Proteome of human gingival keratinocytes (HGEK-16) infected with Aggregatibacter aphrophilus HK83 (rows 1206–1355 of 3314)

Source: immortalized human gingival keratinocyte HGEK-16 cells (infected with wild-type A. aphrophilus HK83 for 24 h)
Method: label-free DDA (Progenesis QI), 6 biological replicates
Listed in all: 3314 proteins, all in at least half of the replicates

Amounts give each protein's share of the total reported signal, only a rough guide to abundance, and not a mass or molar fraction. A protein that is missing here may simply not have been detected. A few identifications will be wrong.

{"gene": "SLC2A1", "accession": "P11166", "protein": "Solute carrier family 2, facilitated glucose transporter member 1", "organism": "Homo sapiens", "amount (ppm)": 77}
{"gene": "TMX3", "accession": "Q96JJ7", "protein": "Protein disulfide-isomerase TMX3", "organism": "Homo sapiens", "amount (ppm)": 77}
{"gene": "H3BN98", "accession": "H3BN98", "protein": "40S ribosomal protein S15a", "organism": "Homo sapiens", "amount (ppm)": 77}
{"gene": "THUMPD1", "accession": "Q9NXG2", "protein": "THUMP domain-containing protein 1", "organism": "Homo sapiens", "amount (ppm)": 77}
{"gene": "SCC1398_0206865", "accession": "A0A1C7C330", "protein": "Membrane protein", "organism": "Aggregatibacter aphrophilus", "amount (ppm)": 77}
{"gene": "TPP2", "accession": "P29144", "protein": "Tripeptidyl-peptidase 2", "organism": "Homo sapiens", "amount (ppm)": 76}
{"gene": "ADPRHL2", "accession": "ARHL2_HUMAN", "protein": "Poly(ADP-ribose) glycohydrolase ARH3", "organism": "Homo sapiens", "amount (ppm)": 76}
{"gene": "TAP1", "accession": "Q03518", "protein": "Antigen peptide transporter 1", "organism": "Homo sapiens", "amount (ppm)": 76}
{"gene": "FBL", "accession": "P22087", "protein": "rRNA 2'-O-methyltransferase fibrillarin", "organism": "Homo sapiens", "amount (ppm)": 76}
{"gene": "PCYOX1", "accession": "Q9UHG3", "protein": "Prenylcysteine oxidase 1", "organism": "Homo sapiens", "amount (ppm)": 76}
{"gene": "ETHE1", "accession": "O95571", "protein": "Persulfide dioxygenase ETHE1, mitochondrial", "organism": "Homo sapiens", "amount (ppm)": 76}
{"gene": "NPTN", "accession": "Q9Y639", "protein": "Neuroplastin", "organism": "Homo sapiens", "amount (ppm)": 76}
{"gene": "NRAS", "accession": "P01111", "protein": "GTPase NRas", "organism": "Homo sapiens", "amount (ppm)": 76}
{"gene": "CRYZ", "accession": "Q08257", "protein": "Quinone oxidoreductase", "organism": "Homo sapiens", "amount (ppm)": 76}
{"gene": "MESD", "accession": "Q14696", "protein": "LRP chaperone MESD", "organism": "Homo sapiens", "amount (ppm)": 76}
{"gene": "MYBBP1A", "accession": "Q9BQG0", "protein": "Myb-binding protein 1A", "organism": "Homo sapiens", "amount (ppm)": 76}
{"gene": "RNPEP", "accession": "Q9H4A4", "protein": "Aminopeptidase B", "organism": "Homo sapiens", "amount (ppm)": 76}
{"gene": "ACADM", "accession": "P11310", "protein": "Medium-chain specific acyl-CoA dehydrogenase, mitochondrial", "organism": "Homo sapiens", "amount (ppm)": 75}
{"gene": "SOX15", "accession": "O60248", "protein": "Transcription factor SOX-15", "organism": "Homo sapiens", "amount (ppm)": 75}
{"gene": "PLXNA1/PLXNA3/PLXNA4", "accession": "Q9UIW2", "protein": "Plexin-A1", "organism": "Homo sapiens", "amount (ppm)": 75}
{"gene": "RRM2", "accession": "P31350", "protein": "Ribonucleoside-diphosphate reductase subunit M2", "organism": "Homo sapiens", "amount (ppm)": 75}
{"gene": "TRMT112", "accession": "Q9UI30", "protein": "Multifunctional methyltransferase subunit TRM112-like protein", "organism": "Homo sapiens", "amount (ppm)": 75}
{"gene": "COPS3", "accession": "Q9UNS2", "protein": "COP9 signalosome complex subunit 3", "organism": "Homo sapiens", "amount (ppm)": 75}
{"gene": "GFPT1/GFPT2", "accession": "Q06210", "protein": "Glutamine--fructose-6-phosphate aminotransferase [isomerizing] 1", "organism": "Homo sapiens", "amount (ppm)": 75}
{"gene": "THBS1", "accession": "P07996", "protein": "Thrombospondin-1", "organism": "Homo sapiens", "amount (ppm)": 75}
{"gene": "PHGDH", "accession": "O43175", "protein": "D-3-phosphoglycerate dehydrogenase", "organism": "Homo sapiens", "amount (ppm)": 75}
{"gene": "PGAM5/REV1", "accession": "Q96HS1", "protein": "Serine/threonine-protein phosphatase PGAM5, mitochondrial", "organism": "Homo sapiens", "amount (ppm)": 75}
{"gene": "NUDT21", "accession": "O43809", "protein": "Cleavage and polyadenylation specificity factor subunit 5", "organism": "Homo sapiens", "amount (ppm)": 75}
{"gene": "SYNJ2BP", "accession": "P57105", "protein": "Synaptojanin-2-binding protein", "organism": "Homo sapiens", "amount (ppm)": 75}
{"gene": "SF3B4", "accession": "Q15427", "protein": "Splicing factor 3B subunit 4", "organism": "Homo sapiens", "amount (ppm)": 75}
{"gene": "PMM2", "accession": "O15305", "protein": "Phosphomannomutase 2", "organism": "Homo sapiens", "amount (ppm)": 75}
{"gene": "CERS2", "accession": "Q96G23", "protein": "Ceramide synthase 2", "organism": "Homo sapiens", "amount (ppm)": 75}
{"gene": "MRTO4", "accession": "Q9UKD2", "protein": "mRNA turnover protein 4 homolog", "organism": "Homo sapiens", "amount (ppm)": 75}
{"gene": "GNS", "accession": "P15586", "protein": "N-acetylglucosamine-6-sulfatase", "organism": "Homo sapiens", "amount (ppm)": 75}
{"gene": "IL18", "accession": "Q14116", "protein": "Interleukin-18", "organism": "Homo sapiens", "amount (ppm)": 74}
{"gene": "RAD23A", "accession": "P54725", "protein": "UV excision repair protein RAD23 homolog A", "organism": "Homo sapiens", "amount (ppm)": 74}
{"gene": "TAPBP", "accession": "O15533", "protein": "Tapasin", "organism": "Homo sapiens", "amount (ppm)": 74}
{"gene": "DDX19A", "accession": "Q9NUU7", "protein": "ATP-dependent RNA helicase DDX19A", "organism": "Homo sapiens", "amount (ppm)": 74}
{"gene": "RBM25", "accession": "P49756", "protein": "RNA-binding protein 25", "organism": "Homo sapiens", "amount (ppm)": 74}
{"gene": "NPEPPS", "accession": "P55786", "protein": "Puromycin-sensitive aminopeptidase", "organism": "Homo sapiens", "amount (ppm)": 73}
{"gene": "RPS27L", "accession": "Q71UM5", "protein": "Ribosomal protein eS27-like", "organism": "Homo sapiens", "amount (ppm)": 73}
{"gene": "CNN3", "accession": "Q15417", "protein": "Calponin-3", "organism": "Homo sapiens", "amount (ppm)": 73}
{"gene": "ATP2B4/ATP2B2", "accession": "P23634", "protein": "Plasma membrane calcium-transporting ATPase 4", "organism": "Homo sapiens", "amount (ppm)": 73}
{"gene": "TXLNA", "accession": "P40222", "protein": "Alpha-taxilin", "organism": "Homo sapiens", "amount (ppm)": 73}
{"gene": "FAM162A", "accession": "Q96A26", "protein": "Protein FAM162A", "organism": "Homo sapiens", "amount (ppm)": 73}
{"gene": "IDH3A", "accession": "P50213", "protein": "Isocitrate dehydrogenase [NAD] subunit alpha, mitochondrial", "organism": "Homo sapiens", "amount (ppm)": 73}
{"gene": "HDAC2", "accession": "Q92769", "protein": "Histone deacetylase 2", "organism": "Homo sapiens", "amount (ppm)": 73}
{"gene": "TBCB", "accession": "Q99426", "protein": "Tubulin-folding cofactor B", "organism": "Homo sapiens", "amount (ppm)": 73}
{"gene": "SRPRB", "accession": "Q9Y5M8", "protein": "Signal recognition particle receptor subunit beta", "organism": "Homo sapiens", "amount (ppm)": 73}
{"gene": "SF3B6", "accession": "Q9Y3B4", "protein": "Splicing factor 3B subunit 6", "organism": "Homo sapiens", "amount (ppm)": 73}
{"gene": "ERLIN2", "accession": "O94905", "protein": "Erlin-2", "organism": "Homo sapiens", "amount (ppm)": 73}
{"gene": "SDHB/GTF3C1", "accession": "P21912", "protein": "Succinate dehydrogenase [ubiquinone] iron-sulfur subunit, mitochondrial", "organism": "Homo sapiens", "amount (ppm)": 72}
{"gene": "BRK1", "accession": "Q8WUW1", "protein": "Protein BRICK1", "organism": "Homo sapiens", "amount (ppm)": 72}
{"gene": "SIGMAR1", "accession": "Q99720", "protein": "Sigma non-opioid intracellular receptor 1", "organism": "Homo sapiens", "amount (ppm)": 72}
{"gene": "PSMB9", "accession": "A0A0G2JJA7", "protein": "Proteasome subunit beta", "organism": "Homo sapiens", "amount (ppm)": 72}
{"gene": "TOMM70", "accession": "O94826", "protein": "Mitochondrial import receptor subunit TOM70", "organism": "Homo sapiens", "amount (ppm)": 71}
{"gene": "MRPS16", "accession": "Q9Y3D3", "protein": "Small ribosomal subunit protein bS16m", "organism": "Homo sapiens", "amount (ppm)": 71}
{"gene": "SDC1", "accession": "P18827", "protein": "Syndecan-1", "organism": "Homo sapiens", "amount (ppm)": 71}
{"gene": "DHCR24", "accession": "Q15392", "protein": "Delta(24)-sterol reductase", "organism": "Homo sapiens", "amount (ppm)": 71}
{"gene": "EDF1", "accession": "O60869", "protein": "Endothelial differentiation-related factor 1", "organism": "Homo sapiens", "amount (ppm)": 71}
{"gene": "NAA50", "accession": "Q9GZZ1", "protein": "N-alpha-acetyltransferase 50", "organism": "Homo sapiens", "amount (ppm)": 71}
{"gene": "GNAI2", "accession": "P04899", "protein": "Guanine nucleotide-binding protein G(i) subunit alpha-2", "organism": "Homo sapiens", "amount (ppm)": 71}
{"gene": "CYB5A", "accession": "P00167", "protein": "Cytochrome b5", "organism": "Homo sapiens", "amount (ppm)": 70}
{"gene": "SSRP1", "accession": "Q08945", "protein": "FACT complex subunit SSRP1", "organism": "Homo sapiens", "amount (ppm)": 70}
{"gene": "PSMD8", "accession": "P48556", "protein": "26S proteasome non-ATPase regulatory subunit 8", "organism": "Homo sapiens", "amount (ppm)": 70}
{"gene": "CAV2", "accession": "P51636", "protein": "Caveolin-2", "organism": "Homo sapiens", "amount (ppm)": 70}
{"gene": "FARSA", "accession": "Q9Y285", "protein": "Phenylalanine--tRNA ligase alpha subunit", "organism": "Homo sapiens", "amount (ppm)": 70}
{"gene": "RABGAP1", "accession": "Q9Y3P9", "protein": "Rab GTPase-activating protein 1", "organism": "Homo sapiens", "amount (ppm)": 70}
{"gene": "MCTS2/MCTS1", "accession": "A0A3B3IRV3", "protein": "Malignant T-cell-amplified sequence 2", "organism": "Homo sapiens", "amount (ppm)": 70}
{"gene": "SRP54", "accession": "P61011", "protein": "Signal recognition particle subunit SRP54", "organism": "Homo sapiens", "amount (ppm)": 70}
{"gene": "TYMP", "accession": "P19971", "protein": "Thymidine phosphorylase", "organism": "Homo sapiens", "amount (ppm)": 70}
{"gene": "LSM8", "accession": "O95777", "protein": "U6 snRNA-associated Sm-like protein LSm8", "organism": "Homo sapiens", "amount (ppm)": 70}
{"gene": "TRA2B", "accession": "P62995", "protein": "Transformer-2 protein homolog beta", "organism": "Homo sapiens", "amount (ppm)": 69}
{"gene": "ATP6V1E1", "accession": "P36543", "protein": "V-type proton ATPase subunit E 1", "organism": "Homo sapiens", "amount (ppm)": 69}
{"gene": "ACOT9", "accession": "Q9Y305", "protein": "Acyl-coenzyme A thioesterase 9, mitochondrial", "organism": "Homo sapiens", "amount (ppm)": 69}
{"gene": "NAGK", "accession": "Q9UJ70", "protein": "N-acetyl-D-glucosamine kinase", "organism": "Homo sapiens", "amount (ppm)": 69}
{"gene": "PDXK", "accession": "O00764", "protein": "Pyridoxal kinase", "organism": "Homo sapiens", "amount (ppm)": 69}
{"gene": "M6PR", "accession": "P20645", "protein": "Cation-dependent mannose-6-phosphate receptor", "organism": "Homo sapiens", "amount (ppm)": 69}
{"gene": "ADJ80_06875", "accession": "A0A0K1N369", "protein": "Uncharacterized protein", "organism": "Aggregatibacter aphrophilus", "amount (ppm)": 69}
{"gene": "PDHA1", "accession": "P08559", "protein": "Pyruvate dehydrogenase E1 component subunit alpha, somatic form, mitochondrial", "organism": "Homo sapiens", "amount (ppm)": 69}
{"gene": "NSDHL", "accession": "Q15738", "protein": "Sterol-4-alpha-carboxylate 3-dehydrogenase, decarboxylating", "organism": "Homo sapiens", "amount (ppm)": 69}
{"gene": "SPCS2", "accession": "Q15005", "protein": "Signal peptidase complex subunit 2", "organism": "Homo sapiens", "amount (ppm)": 69}
{"gene": "PEX14", "accession": "O75381", "protein": "Peroxisomal membrane protein PEX14", "organism": "Homo sapiens", "amount (ppm)": 68}
{"gene": "EEF1E1", "accession": "O43324", "protein": "Eukaryotic translation elongation factor 1 epsilon-1", "organism": "Homo sapiens", "amount (ppm)": 68}
{"gene": "SEPHS1", "accession": "P49903", "protein": "Selenide, water dikinase 1", "organism": "Homo sapiens", "amount (ppm)": 68}
{"gene": "DEGS1", "accession": "O15121", "protein": "Sphingolipid delta(4)-desaturase DES1", "organism": "Homo sapiens", "amount (ppm)": 68}
{"gene": "EIF3M", "accession": "Q7L2H7", "protein": "Eukaryotic translation initiation factor 3 subunit M", "organism": "Homo sapiens", "amount (ppm)": 68}
{"gene": "COX7A2L", "accession": "COX7R_HUMAN", "protein": "Cytochrome c oxidase subunit 7A-related protein, mitochondrial", "organism": "Homo sapiens", "amount (ppm)": 68}
{"gene": "SRP68", "accession": "Q9UHB9", "protein": "Signal recognition particle subunit SRP68", "organism": "Homo sapiens", "amount (ppm)": 68}
{"gene": "AK4", "accession": "P27144", "protein": "Adenylate kinase 4, mitochondrial", "organism": "Homo sapiens", "amount (ppm)": 68}
{"gene": "TCEA1", "accession": "P23193", "protein": "Transcription elongation factor A protein 1", "organism": "Homo sapiens", "amount (ppm)": 68}
{"gene": "POLR2B", "accession": "P30876", "protein": "DNA-directed RNA polymerase II subunit RPB2", "organism": "Homo sapiens", "amount (ppm)": 68}
{"gene": "NDUFAF2", "accession": "Q8N183", "protein": "NADH dehydrogenase [ubiquinone] 1 alpha subcomplex assembly factor 2", "organism": "Homo sapiens", "amount (ppm)": 68}
{"gene": "GPRC5A", "accession": "Q8NFJ5", "protein": "Retinoic acid-induced protein 3", "organism": "Homo sapiens", "amount (ppm)": 68}
{"gene": "ACAD9", "accession": "Q9H845", "protein": "Complex I assembly factor ACAD9, mitochondrial", "organism": "Homo sapiens", "amount (ppm)": 68}
{"gene": "PSMD14", "accession": "O00487", "protein": "26S proteasome non-ATPase regulatory subunit 14", "organism": "Homo sapiens", "amount (ppm)": 68}
{"gene": "TOMM5", "accession": "Q8N4H5", "protein": "Mitochondrial import receptor subunit TOM5 homolog", "organism": "Homo sapiens", "amount (ppm)": 68}
{"gene": "GYG1", "accession": "P46976", "protein": "Glycogenin-1", "organism": "Homo sapiens", "amount (ppm)": 68}
{"gene": "RPL35A", "accession": "P18077", "protein": "Large ribosomal subunit protein eL33", "organism": "Homo sapiens", "amount (ppm)": 67}
{"gene": "CCDC47", "accession": "Q96A33", "protein": "PAT complex subunit CCDC47", "organism": "Homo sapiens", "amount (ppm)": 67}
{"gene": "GSR", "accession": "P00390", "protein": "Glutathione reductase, mitochondrial", "organism": "Homo sapiens", "amount (ppm)": 67}
{"gene": "HMGA2", "accession": "P52926", "protein": "High mobility group protein HMGI-C", "organism": "Homo sapiens", "amount (ppm)": 67}
{"gene": "PIN1", "accession": "Q13526", "protein": "Peptidyl-prolyl cis-trans isomerase NIMA-interacting 1", "organism": "Homo sapiens", "amount (ppm)": 67}
{"gene": "OPTN", "accession": "Q96CV9", "protein": "Optineurin", "organism": "Homo sapiens", "amount (ppm)": 67}
{"gene": "CYFIP1", "accession": "Q7L576", "protein": "Cytoplasmic FMR1-interacting protein 1", "organism": "Homo sapiens", "amount (ppm)": 67}
{"gene": "PRPS2", "accession": "P11908", "protein": "Ribose-phosphate pyrophosphokinase 2", "organism": "Homo sapiens", "amount (ppm)": 67}
{"gene": "PML", "accession": "P29590", "protein": "Protein PML", "organism": "Homo sapiens", "amount (ppm)": 67}
{"gene": "LSM2", "accession": "Q9Y333", "protein": "U6 snRNA-associated Sm-like protein LSm2", "organism": "Homo sapiens", "amount (ppm)": 66}
{"gene": "SELENOF", "accession": "O60613", "protein": "Selenoprotein F", "organism": "Homo sapiens", "amount (ppm)": 66}
{"gene": "SF3B5", "accession": "Q9BWJ5", "protein": "Splicing factor 3B subunit 5", "organism": "Homo sapiens", "amount (ppm)": 66}
{"gene": "SMAP", "accession": "O00193", "protein": "Small acidic protein", "organism": "Homo sapiens", "amount (ppm)": 66}
{"gene": "ATAD1", "accession": "Q8NBU5", "protein": "Outer mitochondrial transmembrane helix translocase", "organism": "Homo sapiens", "amount (ppm)": 66}
{"gene": "ITPA", "accession": "Q9BY32", "protein": "Inosine triphosphate pyrophosphatase", "organism": "Homo sapiens", "amount (ppm)": 66}
{"gene": "SEPTIN11", "accession": "Q9NVA2", "protein": "Septin-11", "organism": "Homo sapiens", "amount (ppm)": 66}
{"gene": "FAM83H", "accession": "Q6ZRV2", "protein": "Protein FAM83H", "organism": "Homo sapiens", "amount (ppm)": 66}
{"gene": "CPSF6", "accession": "Q16630", "protein": "Cleavage and polyadenylation specificity factor subunit 6", "organism": "Homo sapiens", "amount (ppm)": 65}
{"gene": "EHD2", "accession": "Q9NZN4", "protein": "EH domain-containing protein 2", "organism": "Homo sapiens", "amount (ppm)": 65}
{"gene": "ABCF1", "accession": "Q8NE71", "protein": "ATP-binding cassette sub-family F member 1", "organism": "Homo sapiens", "amount (ppm)": 65}
{"gene": "CAT", "accession": "P04040", "protein": "Catalase", "organism": "Homo sapiens", "amount (ppm)": 65}
{"gene": "ACSS2", "accession": "Q9NR19", "protein": "Acetyl-coenzyme A synthetase, cytoplasmic", "organism": "Homo sapiens", "amount (ppm)": 65}
{"gene": "rplR", "accession": "A0A0K1N1B1", "protein": "50S ribosomal protein L18", "organism": "Aggregatibacter aphrophilus", "amount (ppm)": 65}
{"gene": "ACT75_01575", "accession": "O51841", "protein": "Outer membrane protein A", "organism": "Aggregatibacter aphrophilus", "amount (ppm)": 65}
{"gene": "SEC61A1", "accession": "P61619", "protein": "Protein transport protein Sec61 subunit alpha isoform 1", "organism": "Homo sapiens", "amount (ppm)": 65}
{"gene": "TJP2", "accession": "Q9UDY2", "protein": "Tight junction protein 2", "organism": "Homo sapiens", "amount (ppm)": 65}
{"gene": "MANF", "accession": "P55145", "protein": "Mesencephalic astrocyte-derived neurotrophic factor", "organism": "Homo sapiens", "amount (ppm)": 64}
{"gene": "LZIC", "accession": "Q8WZA0", "protein": "Protein LZIC", "organism": "Homo sapiens", "amount (ppm)": 64}
{"gene": "UAP1", "accession": "Q16222", "protein": "UDP-N-acetylhexosamine pyrophosphorylase", "organism": "Homo sapiens", "amount (ppm)": 64}
{"gene": "NDUFV2", "accession": "P19404", "protein": "NADH dehydrogenase [ubiquinone] flavoprotein 2, mitochondrial", "organism": "Homo sapiens", "amount (ppm)": 64}
{"gene": "HDHD5", "accession": "Q9BXW7", "protein": "Haloacid dehalogenase-like hydrolase domain-containing 5", "organism": "Homo sapiens", "amount (ppm)": 64}
{"gene": "PITHD1", "accession": "Q9GZP4", "protein": "PITH domain-containing protein 1", "organism": "Homo sapiens", "amount (ppm)": 64}
{"gene": "IRF6", "accession": "O14896", "protein": "Interferon regulatory factor 6", "organism": "Homo sapiens", "amount (ppm)": 64}
{"gene": "CBFB", "accession": "Q13951", "protein": "Core-binding factor subunit beta", "organism": "Homo sapiens", "amount (ppm)": 63}
{"gene": "CREB1", "accession": "P16220", "protein": "Cyclic AMP-responsive element-binding protein 1", "organism": "Homo sapiens", "amount (ppm)": 63}
{"gene": "UBTF", "accession": "P17480", "protein": "Nucleolar transcription factor 1", "organism": "Homo sapiens", "amount (ppm)": 63}
{"gene": "ABHD14B", "accession": "Q96IU4", "protein": "Putative protein-lysine deacylase ABHD14B", "organism": "Homo sapiens", "amount (ppm)": 63}
{"gene": "GRB2", "accession": "P62993", "protein": "Growth factor receptor-bound protein 2", "organism": "Homo sapiens", "amount (ppm)": 63}
{"gene": "WASHC2C/WASHC2A", "accession": "Q9Y4E1", "protein": "WASH complex subunit 2C", "organism": "Homo sapiens", "amount (ppm)": 63}
{"gene": "MRPL4", "accession": "Q9BYD3", "protein": "Large ribosomal subunit protein uL4m", "organism": "Homo sapiens", "amount (ppm)": 63}
{"gene": "CARS1", "accession": "P49589", "protein": "Cysteine--tRNA ligase, cytoplasmic", "organism": "Homo sapiens", "amount (ppm)": 63}
{"gene": "UBE2K", "accession": "P61086", "protein": "Ubiquitin-conjugating enzyme E2 K", "organism": "Homo sapiens", "amount (ppm)": 63}
{"gene": "TRAPPC3", "accession": "O43617", "protein": "Trafficking protein particle complex subunit 3", "organism": "Homo sapiens", "amount (ppm)": 63}
{"gene": "MTA2", "accession": "O94776", "protein": "Metastasis-associated protein MTA2", "organism": "Homo sapiens", "amount (ppm)": 63}
{"gene": "LSM3", "accession": "P62310", "protein": "U6 snRNA-associated Sm-like protein LSm3", "organism": "Homo sapiens", "amount (ppm)": 63}
{"gene": "ARPC5", "accession": "O15511", "protein": "Actin-related protein 2/3 complex subunit 5", "organism": "Homo sapiens", "amount (ppm)": 63}
{"gene": "KRT13", "accession": "P13646", "protein": "Keratin, type I cytoskeletal 13", "organism": "Homo sapiens", "amount (ppm)": 63}
{"gene": "ARFGAP2", "accession": "Q8N6H7", "protein": "ADP-ribosylation factor GTPase-activating protein 2", "organism": "Homo sapiens", "amount (ppm)": 62}
{"gene": "CYCS", "accession": "P99999", "protein": "Cytochrome c", "organism": "Homo sapiens", "amount (ppm)": 62}
{"gene": "NUP133", "accession": "Q8WUM0", "protein": "Nuclear pore complex protein Nup133", "organism": "Homo sapiens", "amount (ppm)": 62}
{"gene": "rpsC", "accession": "A0A0K1N1A1", "protein": "30S ribosomal protein S3", "organism": "Aggregatibacter aphrophilus", "amount (ppm)": 62}
{"gene": "RSL1D1", "accession": "O76021", "protein": "Ribosomal L1 domain-containing protein 1", "organism": "Homo sapiens", "amount (ppm)": 62}